== Fibrinogen alpha chain (FGA), Canis lupus [F1PBL4] ==

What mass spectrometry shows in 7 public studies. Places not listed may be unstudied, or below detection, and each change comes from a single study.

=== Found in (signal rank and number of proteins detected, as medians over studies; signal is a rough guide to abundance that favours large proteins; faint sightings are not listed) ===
• mammary gland stroma [no. 33 of 160 (1 study)]
• mammary tumor [no. 140 of 2000 (1 study)]
• cerebrospinal fluid [no. 120 of 1000 (1 study)]
• blood plasma [no. 74 of 220 (1 study)]

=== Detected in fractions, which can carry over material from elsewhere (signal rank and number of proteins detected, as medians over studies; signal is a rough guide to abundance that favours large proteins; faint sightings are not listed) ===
• cerebrospinal fluid, extracellular vesicles [no. 26 of 1300 (1 study)]
• cerebrospinal fluid, SEC fraction 4 [no. 63 of 1100 (1 study)]
• cerebrospinal fluid, SEC fraction 5 [no. 130 of 1200 (1 study)]
• blood serum, depleted of abundant proteins [no. 87 of 370 (1 study)]
• cerebrospinal fluid, depleted of abundant proteins [no. 250 of 1100 (1 study)]
• distal colon, mucus [no. 690 of 3600 (1 study)]
• duodenum, mucus [no. 780 of 3300 (1 study)]
• proximal colon, mucus [no. 770 of 3200 (1 study)]

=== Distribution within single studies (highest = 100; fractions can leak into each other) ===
• fractions of cerebrospinal fluid: extracellular vesicles 100, SEC fraction 4 49, whole 18, SEC fraction 5 13, down to depleted of abundant proteins 4

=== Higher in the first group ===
• serum of domestic dogs | complicated babesiosis vs healthy | 1.6-fold (n=14)

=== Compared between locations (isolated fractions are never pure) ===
• pooled cerebrospinal fluid from dogs | SEC fraction 3 (EV-enriched) vs intact CSF | 5.5-fold higher (n=3)
• pooled cerebrospinal fluid from dogs | SEC fraction 3 vs SEC fraction 5 | 7.3-fold higher (n=3)